# Danio rerio Cbx5 protein (cbx5)

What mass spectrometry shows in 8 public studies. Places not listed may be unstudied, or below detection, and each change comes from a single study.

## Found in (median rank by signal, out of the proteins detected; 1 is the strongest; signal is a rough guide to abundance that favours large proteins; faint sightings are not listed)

- larva — no. 590 of 1300 (1 study)
- endothelial cells — no. 820 of 2000 (1 study)
- larval trunk — no. 1400 of 5700 (1 study)
- embryo — no. 1700 of 3800 (1 study)
- PAC2 cells — no. 2400 of 6400 (1 study)
- sperm — no. 2400 of 4700 (1 study)
- eye — no. 1900 of 2700 (1 study)
- atrium — no. 3100 of 5300 (1 study)
- ventricle — no. 3200 of 5000 (1 study)

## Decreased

- day 28 (late stationary phase) vs day 4 (early exponential phase) [zebrafish PAC2 embryonic cell line cultured cells]: 1.6x (n=3)